== HexCer d46:4 ==

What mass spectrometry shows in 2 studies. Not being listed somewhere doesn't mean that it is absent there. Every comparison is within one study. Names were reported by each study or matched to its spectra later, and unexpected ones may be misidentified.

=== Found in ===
basal ganglia (Mus musculus)	2 studies
cerebellum (Mus musculus)	2 studies
hippocampus (Mus musculus)	2 studies
hypothalamus (Mus musculus)	2 studies
medulla (Mus musculus)	2 studies
midbrain (Mus musculus)	2 studies
pons (Mus musculus)	2 studies
thalamus (Mus musculus)	2 studies
cerebral cortex (Mus musculus)	1 study
olfactory bulb (Mus musculus)	1 study

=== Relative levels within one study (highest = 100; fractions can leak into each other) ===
Mus musculus: medulla 100, pons 91, thalamus 63, midbrain 46, down to olfactory bulb 6

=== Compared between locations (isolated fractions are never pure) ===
brain regions of 92-week-old wild-type C57BL/6N mice | cerebellum vs cerebral cortex | 1.8x higher (n=16)
brain regions of 92-week-old wild-type C57BL/6N mice | olfactory bulb vs cerebral cortex | 2.3x lower (n=15)